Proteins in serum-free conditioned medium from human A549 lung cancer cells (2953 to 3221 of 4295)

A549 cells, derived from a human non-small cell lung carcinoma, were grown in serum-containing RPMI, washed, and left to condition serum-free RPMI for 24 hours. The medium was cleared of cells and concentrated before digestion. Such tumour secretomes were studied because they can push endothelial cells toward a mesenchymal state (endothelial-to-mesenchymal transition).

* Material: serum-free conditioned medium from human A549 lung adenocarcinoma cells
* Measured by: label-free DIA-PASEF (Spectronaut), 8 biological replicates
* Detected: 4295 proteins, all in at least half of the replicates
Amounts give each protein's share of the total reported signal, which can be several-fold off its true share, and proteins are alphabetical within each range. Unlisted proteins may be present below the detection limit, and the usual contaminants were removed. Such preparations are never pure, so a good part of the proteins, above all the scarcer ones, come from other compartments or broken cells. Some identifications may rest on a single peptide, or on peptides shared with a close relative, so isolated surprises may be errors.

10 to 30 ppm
* ABRAXAS2 BRISC complex subunit Abraxas 2 — known location: cytoplasm and nucleus
* ACP6 Lysophosphatidic acid phosphatase type 6 — known location: mitochondrion
* ACSS2 Acetyl-coenzyme A synthetase, cytoplasmic — known location: cytoplasm and cytosol
* ADGRG1 Adhesion G-protein coupled receptor G1 — known location: cell membrane and secreted
* ADGRL2 Adhesion G protein-coupled receptor L2 — known location: postsynaptic cell membrane
* ADPGK ADP-dependent glucokinase — known location: secreted
* AGO1 Protein argonaute-1 — known location: cytoplasm and p-body
* AK4 Adenylate kinase 4, mitochondrial — known location: mitochondrion
* AKAP8 A-kinase anchor protein 8 — known location: nucleus and nucleolus
* AKT2 RAC-beta serine/threonine-protein kinase — known location: cytoplasm and nucleus
* ALDH18A1 Delta-1-pyrroline-5-carboxylate synthase — known location: mitochondrion
* ALDH1A3 Retinaldehyde dehydrogenase 3 — known location: cytoplasm
* ALDH3A2 Aldehyde dehydrogenase family 3 member A2 — known location: microsome membrane and endoplasmic reticulum
* ANKHD1 Ankyrin repeat and KH domain-containing protein 1 — known location: cytoplasm
* ANKMY2 Ankyrin repeat and MYND domain-containing protein 2 — known location: cell projection and cilium
* ANLN Anillin — known location: nucleus and cytoplasm
* AP1S1 AP-1 complex subunit sigma-1A — known location: Golgi and cytoplasmic vesicle membrane
* AP3M1 AP-3 complex subunit mu-1 — known location: Golgi and cytoplasmic vesicle membrane
* APPL2 DCC-interacting protein 13-beta — known location: early endosome membrane and nucleus
* ARB2A Cotranscriptional regulator ARB2A — known location: nucleus and cytoplasm
* ASMTL Probable bifunctional dTTP/UTP pyrophosphatase/methyltransferase protein
* ATG3 Ubiquitin-like-conjugating enzyme ATG3 — known location: cytoplasm
* ATG4B Cysteine protease ATG4B — known location: cytoplasm and cytosol
* ATP5PF ATP synthase peripheral stalk subunit F6, mitochondrial — known location: mitochondrion
* ATXN3 Ataxin-3 — known location: nucleus and lysosome
* B4GALNT1 Beta-1,4 N-acetylgalactosaminyltransferase 1 — known location: Golgi
* BABAM1 BRISC and BRCA1-A complex member 1 — known location: cytoplasm and nucleus
* BCAR1 Breast cancer anti-estrogen resistance protein 1 — known location: cell junction and focal adhesion
* BIN1 Myc box-dependent-interacting protein 1 — known location: nucleus and cytoplasm
* BPGM Bisphosphoglycerate mutase
* BRD4 Bromodomain-containing protein 4 — known location: nucleus and chromosome
* C5orf22 UPF0489 protein C5orf22
* CA2 Carbonic anhydrase 2 — known location: cytoplasm and cell membrane
* CAVIN3 Caveolae-associated protein 3 — known location: cytoplasm and membrane
* CBR4 3-oxoacyl-[acyl-carrier-protein] reductase — known location: mitochondrion
* CCDC93 Coiled-coil domain-containing protein 93 — known location: early endosome
* CCZ1B/CCZ1 Vacuolar fusion protein CCZ1 homolog B — known location: lysosome
* CD151 CD151 antigen — known location: cell membrane
* CDON Cell adhesion molecule-related/down-regulated by oncogenes — known location: cell membrane
* CHD4 Chromodomain-helicase-DNA-binding protein 4 — known location: nucleus and cytoplasm
* CHMP4C Charged multivesicular body protein 4c — known location: cytoplasm and cytosol
* CIT Citron Rho-interacting kinase — known location: cytoplasm
* CLIP2 CAP-Gly domain-containing linker protein 2 — known location: cytoplasm and cytoskeleton
* COASY Bifunctional coenzyme A synthase — known location: cytoplasm and mitochondrion
* COG7 Conserved oligomeric Golgi complex subunit 7 — known location: Golgi
* COL26A1 Collagen alpha-1(XXVI) chain — known location: secreted and extracellular space
* CRELD2 Protein disulfide isomerase CRELD2 — known location: endoplasmic reticulum
* CXADR Coxsackievirus and adenovirus receptor — known location: cell membrane and basolateral cell membrane
* CXCL8 Interleukin-8 — known location: secreted
* CYB5B Cytochrome b5 type B — known location: mitochondrion
* CYB5R3 NADH-cytochrome b5 reductase 3 — known location: endoplasmic reticulum and mitochondrion
* DBR1 Lariat debranching enzyme — known location: nucleus
* DCAF7 DDB1- and CUL4-associated factor 7 — known location: cytoplasm and nucleus
* DDX27 Probable ATP-dependent RNA helicase DDX27 — known location: nucleus and nucleolus
* DDX41 Probable ATP-dependent RNA helicase DDX41 — known location: nucleus and cytoplasm
* DLG1 Disks large homolog 1 — known location: cell membrane and basolateral cell membrane
* DNMBP Dynamin-binding protein — known location: cytoplasm and Golgi
* DOCK10 Dedicator of cytokinesis protein 10 — known location: nucleus and cytoplasm
* DOCK5 Dedicator of cytokinesis protein 5 — known location: cytoplasm and cell membrane
* DUSP12 Dual specificity protein phosphatase 12 — known location: nucleus and cytoplasm
* EFNB3 Ephrin-B3 — known location: membrane
* EGLN1 Egl nine homolog 1 — known location: cytoplasm and nucleus
* EIF2B4 Translation initiation factor eIF2B subunit delta — known location: cytoplasm and cytosol
* ELMO2 Engulfment and cell motility protein 2 — known location: cytoplasm and cytosol
* ELP1 Elongator complex protein 1 — known location: cytoplasm and nucleus
* ENOSF1 Mitochondrial enolase superfamily member 1 — known location: mitochondrion
* ERAP2 Endoplasmic reticulum aminopeptidase 2 — known location: endoplasmic reticulum
* ERBIN Erbin — known location: cell junction and hemidesmosome
* ESF1 ESF1 homolog — known location: nucleus and nucleolus
* ETNK1 Ethanolamine kinase 1 — known location: cytoplasm
* EXOSC1 Exosome complex component CSL4 — known location: nucleus and nucleolus
* FAF2 FAS-associated factor 2 — known location: cytoplasm and lipid droplet
* FDX1 Adrenodoxin, mitochondrial — known location: mitochondrion
* FERMT3 Fermitin family homolog 3 — known location: cell projection and podosome
* FIS1 Mitochondrial fission 1 protein — known location: mitochondrion and peroxisome
* FLOT2 Flotillin-2 — known location: cell membrane and membrane
* FLT4 Vascular endothelial growth factor receptor 3 — known location: cell membrane and cytoplasm
* FMC1 Protein FMC1 homolog — known location: mitochondrion
* FMR1 Fragile X messenger ribonucleoprotein 1 — known location: cytoplasm and cytoplasmic ribonucleoprotein granule
* FNBP1 Formin-binding protein 1 — known location: cytoplasm and cytoskeleton
* FSTL4 Follistatin-related protein 4 — known location: secreted
* GAPVD1 GTPase-activating protein and VPS9 domain-containing protein 1 — known location: membrane and endosome
* GCN1 Stalled ribosome sensor GCN1 — known location: cytoplasm
* GP2 Pancreatic secretory granule membrane major glycoprotein GP2 — known location: zymogen granule membrane and secreted
* GPR37 Prosaposin receptor GPR37 — known location: cell projection and dendrite
* GSTM2 Glutathione S-transferase Mu 2 — known location: cytoplasm
* GSTM3 Glutathione S-transferase Mu 3 — known location: cytoplasm
* GTF2F2 General transcription factor IIF subunit 2 — known location: nucleus
* GTF3C3 General transcription factor 3C polypeptide 3 — known location: nucleus
* GTPBP4 GTP-binding protein 4 — known location: nucleus and nucleolus
* HBS1L HBS1-like protein — known location: cytoplasm
* HLA-H Putative HLA class I histocompatibility antigen, alpha chain H — known location: cell membrane
* HMOX2 Heme oxygenase 2 — known location: microsome membrane and endoplasmic reticulum
* HSP90AA5P Putative heat shock protein HSP 90-alpha A5 — known location: cytoplasm
* ICOSLG ICOS ligand — known location: cell membrane
* IGF2 Insulin-like growth factor 2 — known location: secreted
* INTS13 Integrator complex subunit 13 — known location: nucleus and cytoplasm
* IPO11 Importin-11 — known location: cytoplasm and nucleus
* IRF2BP2 Interferon regulatory factor 2-binding protein 2 — known location: cytoplasm and nucleus
* ITFG1 T-cell immunomodulatory protein — known location: secreted and membrane
* ITGA5 Integrin alpha-5 — known location: cell membrane and cell junction
* IWS1 Protein IWS1 homolog — known location: nucleus
* KGD4 Alpha-ketoglutarate dehydrogenase component 4 — known location: mitochondrion
* KIRREL1 Kin of IRRE-like protein 1 — known location: cell membrane
* KRAS GTPase KRas — known location: cell membrane and endomembrane system
* LAMA3 Laminin subunit alpha-3 — known location: secreted and extracellular space
* LARP4 La-related protein 4 — known location: cytoplasm and stress granule
* LBR Delta(14)-sterol reductase LBR — known location: nucleus and endoplasmic reticulum
* LMTK2 Serine/threonine-protein kinase LMTK2 — known location: membrane
* LRRC40 Leucine-rich repeat-containing protein 40
* LUC7L Putative RNA-binding protein Luc7-like 1
* LUC7L3 Luc7-like protein 3 — known location: nucleus
* LUZP1 Leucine zipper protein 1 — known location: cytoplasm and cytoskeleton
* LYN Tyrosine-protein kinase Lyn — known location: cell membrane and nucleus
* MANSC1 MANSC domain-containing protein 1 — known location: membrane
* MAP1S Microtubule-associated protein 1S — known location: nucleus and cytoplasm
* MAP7D1 MAP7 domain-containing protein 1 — known location: cytoplasm and cytoskeleton
* MDK Midkine — known location: secreted
* MED18 Mediator of RNA polymerase II transcription subunit 18 — known location: nucleus
* METAP1 Methionine aminopeptidase 1 — known location: cytoplasm
* METTL3 N(6)-adenosine-methyltransferase catalytic subunit METTL3 — known location: nucleus and cytoplasm
* MFAP2 Microfibrillar-associated protein 2 — known location: secreted and extracellular space
* MINK1 Misshapen-like kinase 1 — known location: cytoplasm and postsynaptic density
* MMAB Corrinoid adenosyltransferase MMAB — known location: mitochondrion
* MON2 Protein MON2 homolog — known location: early endosome membrane
* MPI Mannose-6-phosphate isomerase — known location: cytoplasm
* MRPL1 Large ribosomal subunit protein uL1m — known location: mitochondrion
* MRPL49 Large ribosomal subunit protein mL49 — known location: mitochondrion
* MTA1 Metastasis-associated protein MTA1 — known location: nucleus and cytoplasm
* NAPG Gamma-soluble NSF attachment protein — known location: membrane and Golgi
* NCBP3 Nuclear cap-binding protein subunit 3 — known location: nucleus and cytoplasm
* NCK1 SH2/SH3 adapter protein NCK1 — known location: cytoplasm and endoplasmic reticulum
* NCOA7 Nuclear receptor coactivator 7 — known location: nucleus
* NDRG3 Protein NDRG3
* NEDD4L E3 ubiquitin-protein ligase NEDD4-like — known location: cytoplasm and Golgi
* NHLRC3 NHL repeat-containing protein 3 — known location: secreted
* NIPSNAP1 Protein NipSnap homolog 1 — known location: mitochondrion
* NIPSNAP2 Protein NipSnap homolog 2 — known location: mitochondrion
* NOP16 Nucleolar protein 16 — known location: nucleus and nucleolus
* NPTN Neuroplastin — known location: cell membrane and postsynaptic density
* NT5C3A Cytosolic 5'-nucleotidase 3A — known location: cytoplasm and endoplasmic reticulum
* NTMT1 N-terminal Xaa-Pro-Lys N-methyltransferase 1 — known location: nucleus
* NUSAP1 Nucleolar and spindle-associated protein 1 — known location: cytoplasm and nucleus
* OARD1 ADP-ribose glycohydrolase OARD1 — known location: nucleus and nucleoplasm
* OIT3 Oncoprotein-induced transcript 3 protein — known location: nucleus
* OTUD6B Deubiquitinase OTUD6B
* PACSIN3 Protein kinase C and casein kinase substrate in neurons protein 3 — known location: cytoplasm and cell membrane
* PALS2 Protein PALS2 — known location: membrane
* PARD3 Partitioning defective 3 homolog — known location: cytoplasm and endomembrane system
* PCM1 Pericentriolar material 1 protein — known location: cytoplasm and cytoskeleton
* PDE4B 3',5'-cyclic-AMP phosphodiesterase 4B — known location: cytoplasm and cell membrane
* PDE4D 3',5'-cyclic-AMP phosphodiesterase 4D — known location: apical cell membrane and cytoplasm
* PDPR Pyruvate dehydrogenase phosphatase regulatory subunit, mitochondrial — known location: mitochondrion
* PEA15 Astrocytic phosphoprotein PEA-15 — known location: cytoplasm
* PHLDB2 Pleckstrin homology-like domain family B member 2 — known location: cytoplasm and cell cortex
* PIH1D1 PIH1 domain-containing protein 1 — known location: nucleus
* PLBD1 Phospholipase B-like 1 — known location: lysosome
* PLCG1 1-phosphatidylinositol 4,5-bisphosphate phosphodiesterase gamma-1 — known location: cell projection and lamellipodium
* PLXDC2 Plexin domain-containing protein 2 — known location: membrane
* PLXNA1 Plexin-A1 — known location: cell membrane
* PMVK Phosphomevalonate kinase — known location: cytoplasm and cytosol
* PNN Pinin — known location: nucleus and cell junction
* POFUT2 GDP-fucose protein O-fucosyltransferase 2 — known location: endoplasmic reticulum and Golgi
* POLD3 DNA polymerase delta subunit 3 — known location: cytoplasm and nucleus
* POLD4 DNA polymerase delta subunit 4 — known location: nucleus
* POLR1A DNA-directed RNA polymerase I subunit RPA1 — known location: nucleus and nucleolus
* POLR1D DNA-directed RNA polymerases I and III subunit RPAC2 — known location: nucleus and nucleolus
* POLR2B DNA-directed RNA polymerase II subunit RPB2 — known location: nucleus
* POLR2I DNA-directed RNA polymerase II subunit RPB9 — known location: nucleus and nucleolus
* PPL Periplakin — known location: cell junction and desmosome
* PPP1R8 Nuclear inhibitor of protein phosphatase 1 — known location: nucleus and cytoplasm
* PPP1R9B Neurabin-2 — known location: cytoplasm and cytoskeleton
* PPP4R2 Serine/threonine-protein phosphatase 4 regulatory subunit 2 — known location: cytoplasm and cytoskeleton
* PPP4R3A Serine/threonine-protein phosphatase 4 regulatory subunit 3A — known location: cytoplasm and cytoskeleton
* PRIM1 DNA primase small subunit
* PRKAB1 5'-AMP-activated protein kinase subunit beta-1
* PRPF4 U4/U6 small nuclear ribonucleoprotein Prp4 — known location: nucleus
* PRPF40A Pre-mRNA-processing factor 40 homolog A — known location: nucleus
* PRRC2A Protein PRRC2A — known location: cytoplasm and nucleus
* PTHLH Parathyroid hormone-related protein — known location: secreted and cytoplasm
* PYCR2 Pyrroline-5-carboxylate reductase 2 — known location: cytoplasm and mitochondrion
* QRICH1 Transcriptional regulator QRICH1 — known location: nucleus and cytoplasm
* RAB14 Ras-related protein Rab-14 — known location: recycling endosome and early endosome membrane
* RAB27B Ras-related protein Rab-27B — known location: membrane and late endosome
* RAP1GDS1 Rap1 GTPase-GDP dissociation stimulator 1 — known location: cytoplasm and cytosol
* RBM22 Pre-mRNA-splicing factor RBM22 — known location: nucleus and cytoplasm
* RBM27 RNA-binding protein 27 — known location: cytoplasm and nucleus
* RCOR1 REST corepressor 1 — known location: nucleus
* RFC2 Replication factor C subunit 2 — known location: nucleus
* RNF113A E3 ubiquitin-protein ligase RNF113A — known location: nucleus
* RNF214 RING finger protein 214
* RNPS1 RNA-binding protein with serine-rich domain 1 — known location: nucleus and cytoplasm
* RPN2 Dolichyl-diphosphooligosaccharide--protein glycosyltransferase subunit 2 — known location: endoplasmic reticulum
* RPP30 Ribonuclease P protein subunit p30 — known location: nucleus and nucleolus
* SARS2 Serine--tRNA ligase, mitochondrial — known location: mitochondrion
* SART3 Spliceosome associated factor 3, U4/U6 recycling protein — known location: nucleus and nucleoplasm
* SDF2L1 Stromal cell-derived factor 2-like protein 1 — known location: endoplasmic reticulum
* SEC24B Protein transport protein Sec24B — known location: cytoplasmic vesicle and copii-coated vesicle membrane
* SERINC5 Serine incorporator 5 — known location: cell membrane and cytoplasm
* SERPINB2 Plasminogen activator inhibitor 2 — known location: cytoplasm and secreted
* SIN3A Paired amphipathic helix protein Sin3a — known location: nucleus and nucleolus
* SLC16A1 Monocarboxylate transporter 1 — known location: cell membrane and basolateral cell membrane
* SLC16A3 Monocarboxylate transporter 4 — known location: cell membrane and basolateral cell membrane
* SLC30A1 Proton-coupled zinc antiporter SLC30A1 — known location: cell membrane and basolateral cell membrane
* SLC4A7 Sodium bicarbonate cotransporter 3 — known location: basolateral cell membrane and apical cell membrane
* SLIRP SRA stem-loop-interacting RNA-binding protein, mitochondrial — known location: mitochondrion and nucleus
* SMARCD2 SWI/SNF-related matrix-associated actin-dependent regulator of chromatin subfamily D member 2 — known location: nucleus
* SMCHD1 Structural maintenance of chromosomes flexible hinge domain-containing protein 1 — known location: chromosome
* SMOX Spermine oxidase — known location: cytoplasm and nucleus
* SNAP29 Synaptosomal-associated protein 29 — known location: cytoplasm and Golgi
* SNCG Gamma-synuclein — known location: cytoplasm and perinuclear region
* SPAST Spastin — known location: membrane and endoplasmic reticulum
* STAG2 Cohesin subunit SA-2 — known location: nucleus and chromosome
* STAT6 Signal transducer and activator of transcription 6 — known location: cytoplasm and nucleus
* SUPT6H Transcription elongation factor SPT6 — known location: nucleus
* SYAP1 Synapse-associated protein 1 — known location: cytoplasm and perinuclear region
* SYNE2 Nesprin-2 — known location: nucleus and sarcoplasmic reticulum membrane
* TAF5 Transcription initiation factor TFIID subunit 5 — known location: nucleus
* TBC1D5 TBC1 domain family member 5 — known location: endosome membrane and cytoplasmic vesicle
* TBCE Tubulin-specific chaperone E — known location: cytoplasm and cytoskeleton
* THBS3 Thrombospondin-3
* THOC2 THO complex subunit 2 — known location: nucleus and cytoplasm
* THOC5 THO complex subunit 5 — known location: nucleus and cytoplasm
* TMEM237 Transmembrane protein 237 — known location: membrane and cell projection
* TNPO2 Transportin-2 — known location: cytoplasm and nucleus
* TNXA Putative tenascin-XA
* TOP2B DNA topoisomerase 2-beta — known location: nucleus and nucleolus
* TOR1AIP2 Torsin-1A-interacting protein 2 — known location: endoplasmic reticulum and nucleus
* TPP2 Tripeptidyl-peptidase 2 — known location: cytoplasm and nucleus
* TPST1 Protein-tyrosine sulfotransferase 1 — known location: Golgi
* TRA2B Transformer-2 protein homolog beta — known location: nucleus
* TRIM21 E3 ubiquitin-protein ligase TRIM21 — known location: cytoplasm and cytoplasmic vesicle
* TRIM47 E3 ubiquitin-protein ligase TRIM47 — known location: cytoplasm and nucleus
* TRMT5 tRNA (guanine(37)-N(1))-methyltransferase — known location: mitochondrion and nucleus
* TRMT6 tRNA (adenine(58)-N(1))-methyltransferase non-catalytic subunit TRM6 — known location: nucleus
* TRMT61A tRNA (adenine(58)-N(1))-methyltransferase catalytic subunit TRMT61A — known location: nucleus
* TTC19 Tetratricopeptide repeat protein 19, mitochondrial — known location: mitochondrion
* TTC27 Tetratricopeptide repeat protein 27
* TTC5 Tetratricopeptide repeat protein 5 — known location: nucleus and cytoplasm
* TUBB4A Tubulin beta-4A chain — known location: cytoplasm and cytoskeleton
* TXLNA Alpha-taxilin
* TXN2 Thioredoxin, mitochondrial — known location: mitochondrion
* UBE2L6 Ubiquitin/ISG15-conjugating enzyme E2 L6
* UBE3A Ubiquitin-protein ligase E3A — known location: cytoplasm and nucleus
* UBE4B Ubiquitin conjugation factor E4 B — known location: cytoplasm and nucleus
* UBL4A Ubiquitin-like protein 4A — known location: cytoplasm and cytosol
* UBR7 Putative E3 ubiquitin-protein ligase UBR7
* UCK2 Uridine-cytidine kinase 2
* UQCRC1 Cytochrome b-c1 complex subunit 1, mitochondrial — known location: mitochondrion
* USP47 Ubiquitin carboxyl-terminal hydrolase 47 — known location: cytoplasm
* UTP14C U3 small nucleolar RNA-associated protein 14 homolog C — known location: nucleus and nucleolus
* UTRN Utrophin — known location: postsynaptic cell membrane and cytoplasm
* VAC14 Protein VAC14 homolog — known location: endosome membrane and microsome membrane
* VAMP3 Vesicle-associated membrane protein 3 — known location: early endosome membrane and recycling endosome membrane
* VPS4A Vacuolar protein sorting-associated protein 4A — known location: late endosome membrane and midbody
* VSTM2L V-set and transmembrane domain-containing protein 2-like protein
* VTI1A Vesicle transport through interaction with t-SNAREs homolog 1A — known location: cytoplasmic vesicle and Golgi
* WAPL Wings apart-like protein homolog — known location: nucleus and chromosome
* WDFY1 WD repeat and FYVE domain-containing protein 1 — known location: early endosome
* WDHD1 WD repeat and HMG-box DNA-binding protein 1 — known location: nucleus and nucleoplasm
* WDR55 WD repeat-containing protein 55 — known location: nucleus and nucleolus
* WDR89 WD repeat-containing protein 89
* XPNPEP3 Xaa-Pro aminopeptidase 3 — known location: mitochondrion and cytoplasm
* ZBTB8OS Protein archease
* ZC3H11A Zinc finger CCCH domain-containing protein 11A — known location: nucleus
* ZC3H14 Zinc finger CCCH domain-containing protein 14 — known location: nucleus and cytoplasm
* ZDHHC5 Palmitoyltransferase ZDHHC5 — known location: cell membrane and synapse
* ZFAND1 AN1-type zinc finger protein 1 — known location: cytoplasm and stress granule
* ZFP91 E3 ubiquitin-protein ligase ZFP91 — known location: nucleus